## Proteins of barramundi (Lates calcarifer) liver after 12 weeks on commercial diet A (1 to 214 of 3437)

Livers were collected from farmed barramundi after 12 weeks on a commercial feed and analysed by label-free data-independent acquisition mass spectrometry. The liver is the main site of nutrient processing and detoxification in fish, so it is a sensitive readout of diet.

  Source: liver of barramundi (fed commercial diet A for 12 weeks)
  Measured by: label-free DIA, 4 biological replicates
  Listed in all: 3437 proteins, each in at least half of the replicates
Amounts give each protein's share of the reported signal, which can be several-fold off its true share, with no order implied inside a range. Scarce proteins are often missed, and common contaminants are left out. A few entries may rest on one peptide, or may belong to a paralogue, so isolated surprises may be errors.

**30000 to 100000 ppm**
  Globin domain-containing protein (A0A4W6C2G1)
  Ba1 globin, like (Hemoglobin subunit beta-A) (HBE1)
  Hemoglobin subunit alpha (LOC108902976)

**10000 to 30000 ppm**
  Aldehyde dehydrogenase 9 family, member A1a, tandem duplicate 1 (ALDH9A1)
  Fructose-bisphosphate aldolase (EC 4.1.2.13) (ALDOB)
  Cellular retinoic acid-binding protein 1 (Cellular retinoic acid-binding protein I) (FABP7)
  Glyceraldehyde-3-phosphate dehydrogenase (EC 1.2.1.12) (GAPDH)
  C1q domain-containing protein (LOC108891178)
  Actin alpha 2, smooth muscle (LOC108891483)
  Elongation factor 1-alpha (LOC108898915)

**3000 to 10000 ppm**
  Alpha-2-macroglobulin bait region domain-containing protein (A0A4W6CPS2)
  Tubulin alpha chain (A0A4W6D2W9)
  Peptidyl-prolyl cis-trans isomerase (PPIase) (EC 5.2.1.8) (A0A4W6E3Y3)
  Ig-like domain-containing protein (A0A4W6EPI8)
  Cytoplasmic aconitate hydratase (EC 4.2.1.3) (Citrate hydro-lyase) (Iron-responsive element-binding protein 1) (ACO1)
  Actin, beta 2 (Actin, cytoplasmic 2) (actb2)
  Multifunctional fusion protein (ALDH4A1)
  ATP synthase subunit alpha (ATP5F1A)
  ATP synthase subunit beta (EC 7.1.2.2) (ATP5F1B)
  Dihydropyrimidinase (DPYS)
  Cellular retinoic acid-binding protein 1 (Cellular retinoic acid-binding protein I) (FABP3)
  Fumarylacetoacetase (EC 3.7.1.2) (Fumarylacetoacetate hydrolase) (FAH)
  Glutamate dehydrogenase (glud1b)
  glutathione transferase (EC 2.5.1.18) (gsta.1)
  glutathione transferase (EC 2.5.1.18) (gstt1a)
  3-hydroxyanthranilate 3,4-dioxygenase (EC 1.13.11.6) (3-hydroxyanthranilate oxygenase) (3-HAO) (3-hydroxyanthranilic acid dioxygenase) (HAD) (HAAO)
  Histamine N-methyltransferase (HNMT)
  4-hydroxyphenylpyruvate dioxygenase (hpda)
  Isocitrate dehydrogenase (IDH1)
  Peroxisomal succinyl-coenzyme A thioesterase (LOC108872389)
  Peroxiredoxin-1 (EC 1.11.1.24) (LOC108875665)
  Uncharacterized oxidoreductase YjmC isoform X2 (LOC108883052)
  Alcohol dehydrogenase 1 (LOC108897929)
  Glutathione S-transferase A (Glutathione S-transferase rho) (LOC108900401)
  Metallothionein (MT1H)
  Protein disulfide-isomerase (EC 5.3.4.1) (P4HB)
  phosphoenolpyruvate carboxykinase (GTP) (EC 4.1.1.32) (PCK2)
  Serotransferrin (PER2)
  Peroxiredoxin-6 (prdx6)
  Alpha-1,4 glucan phosphorylase (EC 2.4.1.1) (PYGL)
  Serine hydroxymethyltransferase (EC 2.1.2.1) (SHMT1)
  Tubulin beta chain (tubb2b)

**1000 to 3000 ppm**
  Si:ch211-103n10.5 (A0A4W6BN96)
  Zgc:152830 (A0A4W6C338)
  C-type lectin domain containing 1 (A0A4W6CD33)
  ADP/ATP translocase (ADP,ATP carrier protein) (A0A4W6CNY0)
  Alpha-2-macroglobulin-like (A0A4W6CPN9)
  Beta-actin (A0A4W6CTX4)
  Biliverdin reductase A (A0A4W6CVM1)
  Flavin-containing monooxygenase (EC 1.-.-.-) (A0A4W6CYF0)
  Histone H4 (A0A4W6D1E6)
  Histone H2A (A0A4W6D1Z2)
  Histone H3 (A0A4W6D221)
  Uncharacterized protein (A0A4W6DQ31)
  Uncharacterized protein (A0A4W6DX62)
  Soluble scavenger receptor cysteine-rich domain-containing protein SSC5D (A0A4W6E068)
  Complement component c3b, tandem duplicate 2 (A0A4W6EIU1)
  Ig-like domain-containing protein (A0A4W6EQC4)
  Fibrinogen gamma chain (A0A4W6ERJ2)
  Si:dkey-96f10.1 (A0A4W6ETR1)
  Epoxide hydrolase 2, cytoplasmic (A0A4W6EUY7)
  Fatty acid synthase (EC 2.3.1.85) (EC 3.1.2.14) (A0A4W6FR66)
  aldose reductase (EC 1.1.1.21) (Aldehyde reductase) (A0A4W6G3Q6)
  Acetyl-CoA acetyltransferase 2 (Acetyl-CoA acetyltransferase, cytosolic) (ACAT2)
  ATP-citrate synthase (EC 2.3.3.8) (ATP-citrate (pro-S-)-lyase) (Citrate cleavage enzyme) (ACLY)
  Adenosylhomocysteinase (AHCY)
  Aldehyde dehydrogenase 1 family, member A2 (ALDH1A2)
  10-formyltetrahydrofolate dehydrogenase (EC 1.5.1.6) (ALDH1L1)
  aldehyde dehydrogenase (NAD(+)) (EC 1.2.1.3) (ALDH2)
  Apolipoprotein A-I (apoa1b)
  Apolipoprotein (apoa2)
  Chromosome 11 open reading frame 54 (Ester hydrolase C11orf54 homolog) (C11orf54)
  EF-hand domain-containing protein (calm3a)
  Calreticulin (calr3a)
  Catalase (EC 1.11.1.6) (CAT)
  carbonyl reductase (NADPH) (EC 1.1.1.184) (CBR1)
  T-complex protein 1 subunit beta (CCT-beta) (CCT2)
  Carboxylic ester hydrolase (EC 3.1.1.-) (ces2b)
  Cytochrome c oxidase subunit 2 (COX2)
  Cystathionine gamma-lyase (EC 4.4.1.1) (EC 4.4.1.2) (Cysteine desulfhydrase) (Cysteine-protein sulfhydrase) (Gamma-cystathionase) (Homocysteine desulfhydrase) (CTH)
  Developmentally-regulated GTP-binding protein 2 (Translation factor GTPase DRG2) (DRG2)
  Superoxide dismutase I (E7DRM9)
  Eukaryotic translation elongation factor 1 gamma (EEF1G)
  Elongation factor 2 (EEF2)
  Phosphoglucomutase-1 (efcab7)
  phosphopyruvate hydratase (EC 4.2.1.11) (2-phospho-D-glycerate hydro-lyase) (ENO1)
  Beta-enolase (EC 4.2.1.11) (2-phospho-D-glycerate hydro-lyase) (ENO3)
  S-formylglutathione hydrolase (EC 3.1.2.12) (Esterase D) (ESD)
  Fatty acid-binding protein, liver (L-FABP) (Liver-type fatty acid-binding protein) (FABP1)
  Fatty acid synthase (EC 1.1.1.100) (EC 1.3.1.39) (EC 2.3.1.38) (EC 2.3.1.39) (EC 2.3.1.41) (EC 2.3.1.85) (EC 3.1.2.14) (EC 4.2.1.59) (FASN)
  Fructose-1,6-bisphosphatase 1 (EC 3.1.3.11) (D-fructose-1,6-bisphosphate 1-phosphohydrolase 1) (Liver FBPase) (fbp1b)
  Fibrinogen beta chain (FGB)
  Formimidoyltransferase-cyclodeaminase (EC 2.1.2.5) (EC 4.3.1.4) (Formiminotransferase-cyclodeaminase) (FTCD)
  Glucose-6-phosphate 1-dehydrogenase (EC 1.1.1.49) (G6PD)
  1,4-alpha-glucan branching enzyme (EC 2.4.1.18) (GBE1)
  Aspartate aminotransferase (EC 2.6.1.1) (GOT2)
  Glucose-6-phosphate isomerase (EC 5.3.1.9) (GPI)
  Maleylacetoacetate isomerase (EC 2.5.1.18) (EC 5.2.1.2) (GSTZ1-1) (Glutathione S-transferase zeta 1) (GSTZ1)
  Hexose-6-phosphate dehydrogenase (glucose 1-dehydrogenase) (H6PD)
  Homogentisate 1,2-dioxygenase (EC 1.13.11.5) (Homogentisate oxygenase) (Homogentisic acid oxidase) (Homogentisicase) (HGD)
  Hemopexin (hpxb)
  Hydroxysteroid dehydrogenase-like protein 2 (HSDL2)
  Endoplasmin (Heat shock protein 90 kDa beta member 1) (HSP90B1)
  Endoplasmic reticulum chaperone BIP (HSPA5)
  Heat shock protein family A (Hsp70) member 8 (LOW QUALITY PROTEIN: heat shock cognate 70 kDa protein) (HSPA8)
  Nucleoside diphosphate kinase (EC 2.7.4.6) (LOC108876810)
  Retinol dehydrogenase 7 (LOC108880224)
  Phosphoglycerate mutase (EC 5.4.2.11) (EC 5.4.2.4) (LOC108884292)
  trypsin (EC 3.4.21.4) (LOC108885766)
  DNA-(apurinic or apyrimidinic site) lyase (EC 4.2.99.18) (40S ribosomal protein S3) (LOC108889145)
  Complement C1q-like protein 2 (LOC108890738)
  Paraoxonase (EC 3.1.1.2) (LOC108891027)
  Large ribosomal subunit protein uL11 (60S ribosomal protein L12) (LOC108894289)
  Enoyl reductase (ER) domain-containing protein (LOC108897930)
  Ferritin (LOC108898591)
  Thioredoxin (LOC108903072)
  Peroxisomal succinyl-coenzyme A thioesterase isoform X1 (Peroxisomal succinyl-coenzyme A thioesterase isoform X5) (LOC108903127)
  S-adenosylmethionine synthase (EC 2.5.1.6) (mat1a)
  Malate dehydrogenase (EC 1.1.1.37) (MDH1)
  Microsomal glutathione S-transferase 1 (EC 2.5.1.18) (MGST1)
  Ferritin (MPHOSPH10)
  C-1-tetrahydrofolate synthase, cytoplasmic (EC 1.5.1.5) (EC 3.5.4.9) (EC 6.3.4.3) (MTHFD1)
  N-myc downstream regulated 1a (Protein NDRG1a) (NDRG1)
  Phenylalanine-4-hydroxylase (EC 1.14.16.1) (Phe-4-monooxygenase) (PAH)
  protein deglycase (EC 3.5.1.124) (Maillard deglycase) (Parkinsonism-associated deglycase) (PARK7)
  Pyruvate carboxylase (EC 6.4.1.1) (PC)
  Pterin-4-alpha-carbinolamine dehydratase (PCBD1)
  Protein disulfide-isomerase (EC 5.3.4.1) (PDIA3)
  Profilin (pfn2b)
  Phosphoglycerate kinase (EC 2.7.2.3) (PGK2)
  Peroxiredoxin-1 (EC 1.11.1.24) (PRDX1)
  N-acetyltaurine hydrolase (Phosphotriesterase-related protein) (PTER)
  Small ribosomal subunit protein RACK1 (Guanine nucleotide-binding protein subunit beta-2-like 1) (Receptor of activated protein kinase C) (RACK1)
  2-iminobutanoate/2-iminopropanoate deaminase (EC 3.5.99.10) (Translation inhibitor L-PSP ribonuclease) (RIDA)
  Large ribosomal subunit protein uL5 (60S ribosomal protein L11) (RPL11)
  60S ribosomal protein L13 (RPL13)
  Large ribosomal subunit protein eL14 (60S ribosomal protein L14) (RPL14)
  Ribosomal protein L18 (RPL18)
  Large ribosomal subunit protein eL20 (60S ribosomal protein L18a) (RPL18A)
  Large ribosomal subunit protein eL22 (60S ribosomal protein L22) (rpl22)
  Large ribosomal subunit protein eL31 (60S ribosomal protein L31) (RPL31)
  Large ribosomal subunit protein eL6 (60S ribosomal protein L6) (RPL6)
  Large ribosomal subunit protein uL2 (60S ribosomal protein L8) (RPL8)
  Dolichyl-diphosphooligosaccharide--protein glycosyltransferase subunit 1 (RPN1)
  Small ribosomal subunit protein uS17 (40S ribosomal protein S11) (RPS11)
  Small ribosomal subunit protein uS11 (40S ribosomal protein S14) (RPS14)
  Small ribosomal subunit protein uS13 (40S ribosomal protein S18) (RPS18)
  Ubiquitin-ribosomal protein eS31 fusion protein (rps27a)
  40S ribosomal protein S4 (RPS4X)
  40S ribosomal protein S8 (RPS8)
  Small ribosomal subunit protein uS4 (40S ribosomal protein S9) (RPS9)
  Small ribosomal subunit protein uS2 (RPSA2)
  Methanethiol oxidase (MTO) (EC 1.8.3.4) (Selenium-binding protein 1) (SELENBP1)
  glycine hydroxymethyltransferase (EC 2.1.2.1) (Glycine hydroxymethyltransferase) (Serine methylase) (SHMT2)
  Staphylococcal nuclease domain-containing protein (EC 3.1.31.1) (SND1)
  Superoxide dismutase (SOD1)
  Sorbitol dehydrogenase (Polyol dehydrogenase) (SORD)
  Transketolase (EC 2.2.1.1) (TKTL2)
  Triosephosphate isomerase (EC 5.3.1.1) (TPI1)
  Tubulin alpha chain (TUBA4A)
  UTP--glucose-1-phosphate uridylyltransferase (EC 2.7.7.9) (UGP2)

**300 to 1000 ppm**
  Ribosomal protein L10 (A0A4W6BJF3)
  Cystatin fetuin-A-type domain-containing protein (A0A4W6BWP4)
  Phosphatidylethanolamine binding protein 1 (A0A4W6EA57)
  Large ribosomal subunit protein P2 (60S acidic ribosomal protein P2) (A0A4W6EWR9)
  Asialoglycoprotein receptor-like 1 (A0A4W6F2M6)
  S-(hydroxymethyl)glutathione dehydrogenase (EC 1.1.1.284) (A0A4W6F6N2)
  Ig-like domain-containing protein (A0A4W6FLD5)
  Eukaryotic translation initiation factor 5A (eIF-5A) (A0A4W6FTI7)
  alcohol dehydrogenase (NADP(+)) (EC 1.1.1.2) (S-nitroso-CoA reductase) (akr1a1a)
  Probable imidazolonepropionase (EC 3.5.2.7) (Amidohydrolase domain-containing protein 1) (AMDHD1)
  Carbonic anhydrase (EC 4.2.1.1) (cahz)
  Carboxypeptidase B (EC 3.4.17.2) (CPB1)
  Cytochrome b5 (cyb5a)
  Dehydrogenase/reductase (SDR family) member 1 (Dehydrogenase/reductase SDR family member 1) (DHRS1)
  Dimethylglycine dehydrogenase, mitochondrial (EC 1.5.8.4) (ME2GLYDH) (DMGDH)
  Elongation factor 1-beta (EEF1B2)
  Peroxisomal bifunctional enzyme (EC 1.1.1.35) (EC 4.2.1.17) (EC 5.3.3.8) (Multifunctional enzyme 1) (EHHADH)
  Fetuin B (fetub)
  Histone H2A (H2AZ1)
  (S)-2-hydroxy-acid oxidase (EC 1.1.3.15) (hao1)
  4-hydroxy-2-oxoglutarate aldolase, mitochondrial (EC 4.1.3.16) (Dihydrodipicolinate synthase-like) (Probable 2-keto-4-hydroxyglutarate aldolase) (HOGA1)
  Haptoglobin (hp)
  L-2-hydroxyglutarate dehydrogenase, mitochondrial (EC 1.1.99.2) (L2HGDH)
  Lysosome membrane protein 2 isoform X2 (LOC108874072)
  pancreatic elastase II (EC 3.4.21.71) (LOC108891702)
  omega-amidase (EC 3.5.1.3) (Nitrilase homolog 2) (NIT2)
  Nucleoside diphosphate kinase (EC 2.7.4.6) (NME4)
  Protein disulfide-isomerase (EC 5.3.4.1) (pdia2)
  Phytanoyl-CoA dioxygenase domain-containing protein 1 (PHYHD1)
  Peptidyl-prolyl cis-trans isomerase (PPIase) (EC 5.2.1.8) (PPIB)
  Pentatricopeptide repeat domain 1 (PTCD1)
  Dihydropteridine reductase (EC 1.5.1.34) (HDHPR) (Quinoid dihydropteridine reductase) (QDPR)
  Ribosomal protein L19 (RPL19)
  Ribosomal protein L26 (RPL26L1)
  Large ribosomal subunit protein eL33 (60S ribosomal protein L35a) (RPL35A)
  Ribosomal protein L4 (RPL4)
  Large ribosomal subunit protein uL30 (60S ribosomal protein L7) (RPL7)
  60S acidic ribosomal protein P0 (RPLP0)
  Small ribosomal subunit protein uS15 (40S ribosomal protein S13) (RPS13)
  Small ribosomal subunit protein uS8 (40S ribosomal protein S15a) (RPS15A)
  Small ribosomal subunit protein uS5 (40S ribosomal protein S2) (RPS2)
  40S ribosomal protein S26 (RPS26)
  40S ribosomal protein S27 (RPS27)
  Small ribosomal subunit protein uS7 (40S ribosomal protein S5) (RPS5)
  40S ribosomal protein S6 (RPS6)
  Large ribosomal subunit protein eL22 (60S ribosomal protein L22) (RTEL1)
  Epidermal retinol dehydrogenase 2 (Short chain dehydrogenase/reductase family 16C member 5) (SDR16C5)
  long-chain-fatty-acid--CoA ligase (EC 6.2.1.3) (Long-chain-fatty-acid--CoA ligase) (SLC27A6)
  Choline transporter-like protein (SLC44A2)
  Transketolase (EC 2.2.1.1) (TKT)
  Uricase (EC 1.7.3.3) (Urate oxidase) (uox)
  Urocanate hydratase (EC 4.2.1.49) (Imidazolonepropionate hydrolase) (UROC1)
  14-3-3 protein beta/alpha-A (Tyrosine 3-monooxygenase/tryptophan 5-monooxygenase activation protein, beta polypeptide a) (YWHAB)

Hepatic enzymes are prominent, including aldolase B, fumarylacetoacetase and 4-hydroxyphenylpyruvate dioxygenase of tyrosine breakdown, several glutathione transferases, glycogen phosphorylase and liver fatty acid-binding protein. Haemoglobins lead the list, which reflects the blood the liver holds.